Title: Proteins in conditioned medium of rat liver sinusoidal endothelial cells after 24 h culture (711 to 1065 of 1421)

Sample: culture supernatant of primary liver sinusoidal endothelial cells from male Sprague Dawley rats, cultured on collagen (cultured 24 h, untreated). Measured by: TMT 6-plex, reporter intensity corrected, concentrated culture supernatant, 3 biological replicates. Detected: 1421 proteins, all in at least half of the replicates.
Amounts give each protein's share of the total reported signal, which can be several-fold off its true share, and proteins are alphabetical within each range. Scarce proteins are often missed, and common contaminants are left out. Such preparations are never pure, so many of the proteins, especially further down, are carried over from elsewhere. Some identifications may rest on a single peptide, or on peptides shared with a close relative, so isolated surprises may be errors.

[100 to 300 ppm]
{"gene": "A1m", "usual location": "secreted"}
{"gene": "Abat", "usual location": "mitochondrion"}
{"gene": "Adh1", "usual location": "cytoplasm"}
{"gene": "Agfg1", "usual location": "nucleus and cytoplasmic vesicle"}
{"gene": "Agmat", "usual location": "mitochondrion"}
{"gene": "Akr1c9", "usual location": "cytoplasm"}
{"gene": "Aldh1l2", "usual location": ""}
{"gene": "Arsb", "usual location": "lysosome and cell surface"}
{"gene": "Atic", "usual location": "cytoplasm and cytosol"}
{"gene": "Basp1", "usual location": "cell membrane and cell projection"}
{"gene": "Bin1", "usual location": "nucleus and cytoplasm"}
{"gene": "Cacybp", "usual location": "nucleus and cytoplasm"}
{"gene": "Ccl4", "usual location": "secreted"}
{"gene": "Cct3", "usual location": "cytoplasm"}
{"gene": "Cct4", "usual location": "cytoplasm and melanosome"}
{"gene": "Cct8", "usual location": ""}
{"gene": "Cd47", "usual location": "cell membrane"}
{"gene": "Cdc37", "usual location": "cytoplasm"}
{"gene": "Chchd3", "usual location": ""}
{"gene": "Clec14a", "usual location": ""}
{"gene": "Col6a1", "usual location": ""}
{"gene": "Colec10", "usual location": ""}
{"gene": "Coro7", "usual location": "Golgi and cytoplasmic vesicle"}
{"gene": "Cox4i1", "usual location": "mitochondrion"}
{"gene": "Cpox", "usual location": "mitochondrion"}
{"gene": "Cryl1", "usual location": "cytoplasm"}
{"gene": "Ctnnd1", "usual location": ""}
{"gene": "Denr", "usual location": ""}
{"gene": "Eci3", "usual location": ""}
{"gene": "Efnb2", "usual location": ""}
{"gene": "Eif1b", "usual location": ""}
{"gene": "Eif2ak2", "usual location": "cytoplasm and nucleus"}
{"gene": "Eif2s1", "usual location": "cytoplasm and stress granule"}
{"gene": "Eif3h", "usual location": "cytoplasm"}
{"gene": "Eif5", "usual location": "cytoplasm"}
{"gene": "Ephx1", "usual location": "microsome membrane and endoplasmic reticulum"}
{"gene": "Eps15l1", "usual location": ""}
{"gene": "Ezr", "usual location": "apical cell membrane and cell projection"}
{"gene": "Fcho2", "usual location": "membrane and clathrin-coated pit"}
{"gene": "Fdx1", "usual location": "mitochondrion"}
{"gene": "Fhl3", "usual location": ""}
{"gene": "Fkbp2", "usual location": ""}
{"gene": "G3bp2", "usual location": ""}
{"gene": "Gclc", "usual location": ""}
{"gene": "Ggt5", "usual location": "membrane"}
{"gene": "Glrx3", "usual location": "cytoplasm and cytosol"}
{"gene": "Gnai2", "usual location": "cytoplasm and cell membrane"}
{"gene": "Gsta2", "usual location": "cytoplasm"}
{"gene": "H3-3b", "usual location": "nucleus and chromosome"}
{"gene": "Haao", "usual location": "cytoplasm and cytosol"}
{"gene": "Hgs", "usual location": "cytoplasm and early endosome membrane"}
{"gene": "Hibch", "usual location": "mitochondrion"}
{"gene": "Hk3", "usual location": ""}
{"gene": "Hmgb3", "usual location": ""}
{"gene": "Hpcal1/Hpca", "usual location": "membrane"}
{"gene": "Immt", "usual location": "mitochondrion"}
{"gene": "Isyna1", "usual location": "cytoplasm"}
{"gene": "Itsn1", "usual location": "endomembrane system and synapse"}
{"gene": "Ivd", "usual location": "mitochondrion"}
{"gene": "Kdr", "usual location": "cell membrane and cytoplasm"}
{"gene": "Khsrp", "usual location": "nucleus and cytoplasm"}
{"gene": "Lgals3", "usual location": "cytoplasm and nucleus"}
{"gene": "Lgals9", "usual location": "cytoplasm and nucleus"}
{"gene": "LOC681355", "usual location": ""}
{"gene": "LOC685067", "usual location": ""}
{"gene": "Lpp", "usual location": "nucleus and cytoplasm"}
{"gene": "Lrpap1", "usual location": "rough endoplasmic reticulum lumen and endoplasmic reticulum"}
{"gene": "Lsamp", "usual location": "cell membrane"}
{"gene": "Lsm8", "usual location": ""}
{"gene": "Man2b1", "usual location": ""}
{"gene": "Minpp1", "usual location": "endoplasmic reticulum and secreted"}
{"gene": "Mmp12", "usual location": "secreted and extracellular space"}
{"gene": "Mmp19", "usual location": ""}
{"gene": "Mmp2", "usual location": "secreted and extracellular space"}
{"gene": "Naxe", "usual location": "mitochondrion and secreted"}
{"gene": "Ndufab1", "usual location": ""}
{"gene": "Ndufv2", "usual location": "mitochondrion"}
{"gene": "Nectin2", "usual location": ""}
{"gene": "Nedd8", "usual location": "nucleus"}
{"gene": "Nit1", "usual location": "mitochondrion and cytoplasm"}
{"gene": "Nln", "usual location": "mitochondrion and cytoplasm"}
{"gene": "Nono", "usual location": "nucleus and nucleolus"}
{"gene": "Nucb2", "usual location": "Golgi and endoplasmic reticulum"}
{"gene": "Nutf2", "usual location": "cytoplasm and cytosol"}
{"gene": "Pa2g4", "usual location": "cytoplasm and nucleus"}
{"gene": "Pacsin2", "usual location": "cytoplasm and cytoskeleton"}
{"gene": "Pcmt1", "usual location": "cytoplasm and cytosol"}
{"gene": "Pfdn6", "usual location": ""}
{"gene": "Pgm3", "usual location": ""}
{"gene": "Pgrmc1", "usual location": "microsome membrane and smooth endoplasmic reticulum membrane"}
{"gene": "Ppa1", "usual location": ""}
{"gene": "Prpf19", "usual location": "nucleus and nucleoplasm"}
{"gene": "Ptprb", "usual location": ""}
{"gene": "Purb", "usual location": "nucleus"}
{"gene": "Pxn", "usual location": "cytoplasm and cytoskeleton"}
{"gene": "Qdpr", "usual location": ""}
{"gene": "Qprt", "usual location": ""}
{"gene": "Rac1", "usual location": "cell membrane and melanosome"}
{"gene": "Rack1", "usual location": "cell membrane and cytoplasm"}
{"gene": "Rap1b", "usual location": "cell membrane and cytoplasm"}
{"gene": "Rcsd1", "usual location": ""}
{"gene": "Rpl17", "usual location": "cytoplasm"}
{"gene": "Rpl9", "usual location": "cytoplasm"}
{"gene": "Rplp0", "usual location": "nucleus and cytoplasm"}
{"gene": "Rplp1", "usual location": ""}
{"gene": "RT1-CE4", "usual location": ""}
{"gene": "S100a13", "usual location": ""}
{"gene": "Sae1", "usual location": "nucleus"}
{"gene": "Sdcbp", "usual location": "cell junction and focal adhesion"}
{"gene": "Sec13", "usual location": "cytoplasmic vesicle and copii-coated vesicle membrane"}
{"gene": "Selenop", "usual location": "secreted"}
{"gene": "Serpinh1", "usual location": "endoplasmic reticulum"}
{"gene": "Sh3gl1", "usual location": "cytoplasm and early endosome membrane"}
{"gene": "Snrpa", "usual location": ""}
{"gene": "Snx1", "usual location": "endosome membrane and Golgi"}
{"gene": "Snx9", "usual location": ""}
{"gene": "Sorbs3", "usual location": ""}
{"gene": "Sugt1", "usual location": "cytoplasm and nucleus"}
{"gene": "Syncrip", "usual location": ""}
{"gene": "Tcea1", "usual location": "nucleus"}
{"gene": "Tfg", "usual location": ""}
{"gene": "Tgfbi", "usual location": ""}
{"gene": "Timp2", "usual location": "secreted"}
{"gene": "Trim28", "usual location": "nucleus"}
{"gene": "Tst", "usual location": "mitochondrion"}
{"gene": "Txn2", "usual location": "mitochondrion"}
{"gene": "Uba2", "usual location": ""}
{"gene": "Ufc1", "usual location": ""}
{"gene": "Ugt2b17/Ugt2b15", "usual location": "endoplasmic reticulum"}
{"gene": "Uqcrh", "usual location": "mitochondrion"}
{"gene": "Wars1", "usual location": "cytoplasm"}

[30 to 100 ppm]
{"gene": "A1i3/Mug1/Mug2", "usual location": "secreted"}
{"gene": "Aadat", "usual location": "mitochondrion"}
{"gene": "Acp1", "usual location": "cytoplasm"}
{"gene": "Acsl1", "usual location": "mitochondrion and peroxisome"}
{"gene": "Actg1", "usual location": "cytoplasm and cytoskeleton"}
{"gene": "Acy1a", "usual location": "cytoplasm"}
{"gene": "Adrm1", "usual location": "cytoplasm and nucleus"}
{"gene": "Aimp1", "usual location": ""}
{"gene": "Akap12", "usual location": "cytoplasm and cytoskeleton"}
{"gene": "Alyref", "usual location": ""}
{"gene": "Anxa11", "usual location": ""}
{"gene": "Apool", "usual location": ""}
{"gene": "Arglu1", "usual location": "nucleus and chromosome"}
{"gene": "Arhgef7", "usual location": "cell junction and focal adhesion"}
{"gene": "Arpc1a", "usual location": "cytoplasm and cytoskeleton"}
{"gene": "Arpc5l", "usual location": "cytoplasm and cytoskeleton"}
{"gene": "Arpin", "usual location": ""}
{"gene": "Arpp19", "usual location": "cytoplasm"}
{"gene": "Arsa", "usual location": ""}
{"gene": "Asmtl", "usual location": ""}
{"gene": "Atp6ap1", "usual location": "endoplasmic reticulum and cytoplasmic vesicle"}
{"gene": "Atp6v1b2", "usual location": "apical cell membrane and melanosome"}
{"gene": "Atp6v1g1", "usual location": ""}
{"gene": "Bcam", "usual location": "cell membrane"}
{"gene": "Bola2", "usual location": ""}
{"gene": "C1qc", "usual location": "secreted and cell surface"}
{"gene": "C4", "usual location": "secreted and cell surface"}
{"gene": "Ca8", "usual location": ""}
{"gene": "Cab39", "usual location": ""}
{"gene": "Casp3", "usual location": "cytoplasm"}
{"gene": "Cbr1", "usual location": "cytoplasm"}
{"gene": "Ccdc58", "usual location": ""}
{"gene": "Ccn2", "usual location": "secreted and extracellular space"}
{"gene": "Cct6a", "usual location": ""}
{"gene": "Cct7", "usual location": ""}
{"gene": "Cd200r1", "usual location": "cell membrane"}
{"gene": "Cd81", "usual location": "cell membrane and basolateral cell membrane"}
{"gene": "Ces1f", "usual location": "lipid droplet and cytoplasm"}
{"gene": "Cfdp1", "usual location": "chromosome and centromere"}
{"gene": "Chmp4b", "usual location": ""}
{"gene": "Chordc1", "usual location": ""}
{"gene": "Clint1", "usual location": ""}
{"gene": "Cndp1", "usual location": "secreted"}
{"gene": "Col4a2", "usual location": ""}
{"gene": "Col4a3", "usual location": ""}
{"gene": "Copa", "usual location": ""}
{"gene": "Copb1", "usual location": "cytoplasm and Golgi"}
{"gene": "Csf1r", "usual location": ""}
{"gene": "Csnk2a2", "usual location": ""}
{"gene": "Czib", "usual location": ""}
{"gene": "D3ZSF3", "usual location": ""}
{"gene": "Dap", "usual location": ""}
{"gene": "Ddb1", "usual location": "cytoplasm and nucleus"}
{"gene": "Ddx21", "usual location": "nucleus and nucleolus"}
{"gene": "Dek", "usual location": "nucleus"}
{"gene": "Dlst", "usual location": "mitochondrion and nucleus"}
{"gene": "Dnajb11", "usual location": "endoplasmic reticulum"}
{"gene": "Dnase1l3", "usual location": "nucleus and secreted"}
{"gene": "Dnm2", "usual location": "cytoplasm and cytoskeleton"}
{"gene": "Dnm3", "usual location": "cytoplasm and cytoskeleton"}
{"gene": "Dpp3", "usual location": "cytoplasm"}
{"gene": "Dr1", "usual location": "nucleus"}
{"gene": "Dusp3", "usual location": ""}
{"gene": "Dync1h1", "usual location": "cytoplasm and cytoskeleton"}
{"gene": "Echdc3", "usual location": "mitochondrion"}
{"gene": "Edf1", "usual location": "cytoplasm and nucleus"}
{"gene": "Eif1ax", "usual location": ""}
{"gene": "Eif2s3y", "usual location": ""}
{"gene": "Eif3b", "usual location": "cytoplasm and stress granule"}
{"gene": "Eif3j", "usual location": "cytoplasm"}
{"gene": "Eif4h", "usual location": "cytoplasm and perinuclear region"}
{"gene": "Elavl1", "usual location": "cytoplasm and nucleus"}
{"gene": "Elob", "usual location": "nucleus"}
{"gene": "Eml1", "usual location": "cytoplasm and perinuclear region"}
{"gene": "Enpep", "usual location": "cell membrane"}
{"gene": "Etf1", "usual location": "cytoplasm"}
{"gene": "Etfb", "usual location": "mitochondrion"}
{"gene": "Fam136a", "usual location": ""}
{"gene": "Fcgrt", "usual location": "cell membrane and endosome membrane"}
{"gene": "Fdps", "usual location": "cytoplasm"}
{"gene": "Fkbp4", "usual location": "cytoplasm and cytosol"}
{"gene": "Frrs1", "usual location": ""}
{"gene": "Fxn", "usual location": "mitochondrion and cytoplasm"}
{"gene": "Fyb1", "usual location": "cytoplasm and nucleus"}
{"gene": "Galm", "usual location": "cytoplasm"}
{"gene": "Gatm", "usual location": "mitochondrion"}
{"gene": "Glrx", "usual location": "cytoplasm"}
{"gene": "Gng12", "usual location": ""}
{"gene": "Gnpda1", "usual location": ""}
{"gene": "Gns", "usual location": ""}
{"gene": "Gosr2", "usual location": "Golgi and endoplasmic reticulum"}
{"gene": "Gpd1l", "usual location": ""}
{"gene": "Gpnmb", "usual location": "cell membrane and melanosome membrane"}
{"gene": "Gsn", "usual location": "secreted and cytoplasm"}
{"gene": "Gss", "usual location": ""}
{"gene": "Hacl1", "usual location": "peroxisome"}
{"gene": "Hbegf", "usual location": "secreted and extracellular space"}
{"gene": "Hdlbp", "usual location": "cytoplasm and nucleus"}
{"gene": "Hibadh", "usual location": "mitochondrion"}
{"gene": "Hist3h2bb", "usual location": ""}
{"gene": "Homer3", "usual location": "cytoplasm and postsynaptic density"}
{"gene": "Hsph1", "usual location": "cytoplasm"}
{"gene": "Htra1", "usual location": "cell membrane and secreted"}
{"gene": "Hyi", "usual location": ""}
{"gene": "Icam1", "usual location": "membrane"}
{"gene": "Idh2", "usual location": "mitochondrion"}
{"gene": "Ifit3", "usual location": ""}
{"gene": "Ilf2", "usual location": "nucleus and nucleolus"}
{"gene": "Ilf3", "usual location": "nucleus and nucleolus"}
{"gene": "Inpp1", "usual location": ""}
{"gene": "Ist1", "usual location": "cytoplasmic vesicle and cytoplasm"}
{"gene": "Itga1", "usual location": "membrane"}
{"gene": "Itm2b", "usual location": "Golgi and cell membrane"}
{"gene": "Kpna4", "usual location": ""}
{"gene": "Kpnb1", "usual location": "cytoplasm and nucleus"}
{"gene": "Kyat1", "usual location": "cytoplasm and cytosol"}
{"gene": "Lamb1", "usual location": ""}
{"gene": "Lamtor5", "usual location": ""}
{"gene": "Lifr", "usual location": "cell membrane"}
{"gene": "Lmcd1", "usual location": ""}
{"gene": "LOC100911295", "usual location": ""}
{"gene": "LOC100911516", "usual location": ""}
{"gene": "LOC100912481", "usual location": ""}
{"gene": "LOC100912599", "usual location": ""}
{"gene": "Loxl2", "usual location": "secreted and extracellular space"}
{"gene": "Lrp1", "usual location": "cell membrane and membrane"}
{"gene": "Lsm3", "usual location": ""}
{"gene": "Luc7l2", "usual location": ""}
{"gene": "Lxn", "usual location": "cytoplasm"}
{"gene": "Lypla2", "usual location": "cytoplasm"}
{"gene": "Magoh", "usual location": "nucleus and cytoplasm"}
{"gene": "Man1a1", "usual location": ""}
{"gene": "Mapk1", "usual location": "cytoplasm and cytoskeleton"}
{"gene": "Mecp2", "usual location": "nucleus"}
{"gene": "Metap2", "usual location": "cytoplasm"}
{"gene": "Mob4", "usual location": "cytoplasm and membrane"}
{"gene": "Mtdh", "usual location": "endoplasmic reticulum and nucleus"}
{"gene": "Myl9", "usual location": "cytoplasm and cytoskeleton"}
{"gene": "Naga", "usual location": "lysosome"}
{"gene": "Naglu", "usual location": ""}
{"gene": "Necap2", "usual location": "cytoplasmic vesicle and clathrin-coated vesicle membrane"}
{"gene": "Negr1", "usual location": "cell membrane"}
{"gene": "Niban2", "usual location": "cytoplasm and cytosol"}
{"gene": "Npepl1", "usual location": ""}
{"gene": "Oaf", "usual location": ""}
{"gene": "Pabpn1", "usual location": ""}
{"gene": "Pafah1b2", "usual location": "cytoplasm"}
{"gene": "Pak2", "usual location": "cytoplasm and nucleus"}
{"gene": "Palm", "usual location": "cell membrane and cell projection"}
{"gene": "Parp1", "usual location": "chromosome and nucleus"}
{"gene": "Pccb", "usual location": "mitochondrion"}
{"gene": "Pdia5", "usual location": "endoplasmic reticulum"}
{"gene": "Pfdn1", "usual location": ""}
{"gene": "Pfdn4", "usual location": ""}
{"gene": "Pfdn5", "usual location": ""}
{"gene": "Pgf", "usual location": "secreted"}
{"gene": "Pitpnb", "usual location": "Golgi and endoplasmic reticulum"}
{"gene": "Plcb1", "usual location": "nucleus and cytoplasm"}
{"gene": "Pltp", "usual location": ""}
{"gene": "Pnpo", "usual location": ""}
{"gene": "Ppa2", "usual location": ""}
{"gene": "Ppp1r2", "usual location": ""}
{"gene": "Ppp2cb", "usual location": "cytoplasm and nucleus"}
{"gene": "Ppp3r1", "usual location": "cytoplasm and cytosol"}
{"gene": "Procr", "usual location": "membrane"}
{"gene": "Psmd3", "usual location": ""}
{"gene": "Ptgr1", "usual location": "cytoplasm"}
{"gene": "Rab1b", "usual location": "cytoplasm and membrane"}
{"gene": "Rab5c", "usual location": ""}
{"gene": "Rad23a", "usual location": ""}
{"gene": "Rai14", "usual location": "cytoplasm and cytoskeleton"}
{"gene": "Ralb", "usual location": "cell membrane and midbody"}
{"gene": "Rbbp9", "usual location": ""}
{"gene": "Rcn1", "usual location": ""}
{"gene": "Reln", "usual location": "secreted and extracellular space"}
{"gene": "Rlc-a", "usual location": ""}
{"gene": "Rnaset2", "usual location": ""}
{"gene": "Robo1", "usual location": "cell membrane and cell projection"}
{"gene": "Robo4", "usual location": ""}
{"gene": "Rpl12", "usual location": "cytoplasm"}
{"gene": "Rpl6", "usual location": "cytoplasm and cytosol"}
{"gene": "Rpl7", "usual location": "cytoplasm"}
{"gene": "Rpl7a", "usual location": "cytoplasm"}
{"gene": "Rpn2", "usual location": "endoplasmic reticulum"}
{"gene": "Rps10", "usual location": "cytoplasm and nucleus"}
{"gene": "Rps19", "usual location": "cytoplasm and nucleus"}
{"gene": "Rps6", "usual location": "cytoplasm and nucleus"}
{"gene": "Rps7", "usual location": "cytoplasm and cytoskeleton"}
{"gene": "Rps9", "usual location": "cytoplasm and nucleus"}
{"gene": "Rtn4", "usual location": "endoplasmic reticulum and cell membrane"}
{"gene": "S100a16", "usual location": ""}
{"gene": "Sec23a", "usual location": ""}
{"gene": "Serpinb1a", "usual location": "secreted and cytoplasm"}
{"gene": "Serpine2", "usual location": "secreted and extracellular space"}
{"gene": "Sf1", "usual location": ""}
{"gene": "Sf3a1", "usual location": ""}
{"gene": "Sf3b1", "usual location": ""}
{"gene": "Sfr1", "usual location": "nucleus"}
{"gene": "Sh3bgrl2", "usual location": ""}
{"gene": "Siae", "usual location": "lysosome"}
{"gene": "Skiv2l2", "usual location": ""}
{"gene": "Snrpd2", "usual location": ""}
{"gene": "Snrpd3", "usual location": ""}
{"gene": "Sorbs1", "usual location": ""}
{"gene": "Srsf2", "usual location": "nucleus"}
{"gene": "Stmn2", "usual location": "cytoplasm and perinuclear region"}
{"gene": "Sumo3", "usual location": "cytoplasm and nucleus"}
{"gene": "Tanc1", "usual location": "postsynaptic density"}
{"gene": "Tardbp", "usual location": ""}
{"gene": "Tcp1", "usual location": "cytoplasm and cytosol"}
{"gene": "Thrap3", "usual location": "nucleus and nucleoplasm"}
{"gene": "Tinagl1", "usual location": "secreted"}
{"gene": "Tsc22d1/Tsc22d3/Tsc22d4", "usual location": "cytoplasm and nucleus"}
{"gene": "Tubb5", "usual location": "cytoplasm and cytoskeleton"}
{"gene": "U2af2", "usual location": ""}
{"gene": "Uchl3", "usual location": "cytoplasm"}
{"gene": "Uox", "usual location": "peroxisome"}
{"gene": "Usp14", "usual location": ""}
{"gene": "Utrn", "usual location": "postsynaptic cell membrane and cytoplasm"}
{"gene": "Vamp3", "usual location": "early endosome membrane and recycling endosome membrane"}
{"gene": "Vasp", "usual location": ""}
{"gene": "Vti1a", "usual location": "membrane and cytoplasmic vesicle"}
{"gene": "Wasf2", "usual location": ""}
{"gene": "Washc2c", "usual location": ""}